Bos taurus MBNL1 (Muscleblind like splicing regulator 1) [A0A3Q1LJR6]

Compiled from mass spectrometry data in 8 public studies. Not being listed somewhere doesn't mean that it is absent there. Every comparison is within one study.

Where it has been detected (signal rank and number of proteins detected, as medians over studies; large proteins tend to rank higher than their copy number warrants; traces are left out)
• granulosa cells: rank 1300 of 4100 (1 study)
• myoblasts: rank 1600 of 4800 (1 study)
• anterior pituitary: rank 1800 of 3800 (1 study)
• rumen epithelium: rank 1600 of 3000 (1 study)
• testis: rank 2300 of 4400 (1 study)
• arcuate nucleus: rank 2700 of 4300 (1 study)
• kidney: rank 3000 of 5200 (1 study)

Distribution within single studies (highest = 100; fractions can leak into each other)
• endometrium decellularized extracellular matrix 100, oviduct decellularized extracellular matrix 61, ovarian cortex decellularized extracellular matrix 39, ovarian medulla decellularized extracellular matrix 36

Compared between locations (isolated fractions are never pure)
• Bos taurus decellularized extracellular matrix; endometrium vs oviduct: 1.6-fold higher (n=10)